Title: Mus musculus Tmem231, Transmembrane protein 231

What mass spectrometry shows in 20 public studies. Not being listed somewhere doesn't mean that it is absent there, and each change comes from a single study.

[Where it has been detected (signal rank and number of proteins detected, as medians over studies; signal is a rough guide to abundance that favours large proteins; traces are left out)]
* brain endothelial cells: #2200 of 7200 (1 study)
* retina: #3200 of 7500 (2 studies, 2600 to 3800)
* pancreatic islets: #3500 of 8400 (3 studies, 2700 to 4900)
* forebrain: #3600 of 7600 (1 study)
* striatum: #3700 of 7800 (1 study)
* embryonic stem cells: #3700 of 7700 (2 studies, 3200 to 4300)
* podocytes: #4200 of 7400 (1 study)
* thoracic aorta: #4400 of 7900 (1 study)
* anterior presomitic mesoderm: #4400 of 7800 (1 study)
* somites: #4500 of 7800 (1 study)
* posterior presomitic mesoderm: #4600 of 7800 (1 study)
* kidney tubules: #4300 of 6600 (1 study)
* embryonic fibroblasts: #5500 of 8900 (2 studies, 5300 to 5800)

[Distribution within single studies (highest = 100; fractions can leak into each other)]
* fractions of 4T1 cells: motile vesicles 100, 2800 g pellet 95, blebbisomes 38, large extracellular vesicles 33, down to small extracellular vesicles 3

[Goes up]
* 450 mOsm/l medium vs 350 mOsm/l control, both at 37 °C — quiescent primary lung fibroblasts from mice, grown to confluence in culture — 1.4x (n=2)

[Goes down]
* 4 weeks vs 1 week of age — brain of C57BL/6J mice — 2.5x (n=9)
* 72 h of epiblast-like cell induction vs untreated — mouse embryonic stem cells (E14TG2a) differentiated towards epiblast-like cells — 1.5x (n=4)
* serum/LIF steady state vs 2iL ground state — mouse E14Tg2a embryonic stem cells — quantified only in 2iL ground state (n=3)
* epiblast-like stem cells (72 h) vs 2iL ground state — mouse E14Tg2a embryonic stem cells — 1.9x (n=3)
* 2iL to serum/LIF for 1 day vs 2iL — mouse E14Tg2a embryonic stem cells — 1.7x (n=3)
* 2iL to serum/LIF for 3 days vs 2iL — mouse E14Tg2a embryonic stem cells — 4.1x (n=3)
* 2iL to serum/LIF for 7 days vs 2iL — mouse E14Tg2a embryonic stem cells — 2.7x (n=3)

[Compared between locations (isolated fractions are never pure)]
* MoVes vs small EVs — extracellular vesicles from mouse 4T1 breast cancer cells — 36x higher (n=3)
* MoVes vs large EVs — extracellular vesicles from mouse 4T1 breast cancer cells — 2.6x higher (n=3)